## Saccharomyces cerevisiae AVT7 (Vacuolar amino acid transporter 7) [P40501]

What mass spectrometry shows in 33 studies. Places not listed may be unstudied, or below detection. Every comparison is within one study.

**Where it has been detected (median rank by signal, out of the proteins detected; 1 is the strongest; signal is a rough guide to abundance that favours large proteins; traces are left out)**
cultured cells	no. 2200 of 3800 (28 studies, middle half 1800 to 2400)

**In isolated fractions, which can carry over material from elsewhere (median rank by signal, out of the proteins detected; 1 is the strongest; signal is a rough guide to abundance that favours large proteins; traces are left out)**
cultured cells, vacuolar membrane	no. 160 of 2600 (1 study)
cultured cells, vacuoles	no. 560 of 2000 (1 study)
cultured cells, 6,000 g pellet	no. 970 of 4000 (1 study)

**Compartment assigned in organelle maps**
vacuole	yeast cells

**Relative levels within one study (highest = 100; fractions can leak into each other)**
fractions of cultured cells: 6,000 g pellet 100, 12,000 g pellet 51, 3,000 g pellet 35, 1,000 g pellet 32, down to 78,000 g pellet 9

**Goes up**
tunicamycin (4 h) vs untreated, in wild-type Saccharomyces cerevisiae cells grown in SCD medium: 1.7-fold (n=4)
0.45 mM H2O2 (15 min) vs untreated, monosome fraction, in sucrose gradient fractions of formaldehyde-crosslinked cytoplasmic extracts from Saccharomyces cerevisiae BY4741 cells: 16-fold (n=4)
10 mM 3-AT (15 min) vs untreated, monosome fraction, in sucrose gradient fractions of formaldehyde-crosslinked cytoplasmic extracts from Saccharomyces cerevisiae BY4741 cells: 17-fold (n=4)

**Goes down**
desiccated and rehydrated soluble fraction vs total lysate, in clarified lysate of Saccharomyces cerevisiae BY4742 cells from log-phase culture: 4.8-fold (n=3)